Flavodoxin (fldA) in Helicobacter pylori

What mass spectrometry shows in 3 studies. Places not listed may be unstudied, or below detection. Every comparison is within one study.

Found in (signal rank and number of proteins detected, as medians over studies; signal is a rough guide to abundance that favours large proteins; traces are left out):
* cultured cells | #7 of 1100 (3 studies, 1 to 72)

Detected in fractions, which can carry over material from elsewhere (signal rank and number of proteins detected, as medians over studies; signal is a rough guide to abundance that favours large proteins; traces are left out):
* cultured cells, shaving supernatant | #7 of 800 (1 study)

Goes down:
* shaving supernatant of live Helicobacter pylori strain J99 cells; trypsin shaving vs no trypsin, 10 min, unfixed cells: 2x (n=4)
* shaving supernatant of live Helicobacter pylori strain J99 cells; trypsin shaving vs no trypsin, 20 min, unfixed cells: 1.8x (n=4)
* shaving supernatant of live Helicobacter pylori strain J99 cells; trypsin shaving vs no trypsin, 30 min, unfixed cells: 3.8x (n=4)
* shaving supernatant of live Helicobacter pylori strain J99 cells; trypsin shaving vs no trypsin, 30 min, PFA-fixed cells: 1.6x (n=4)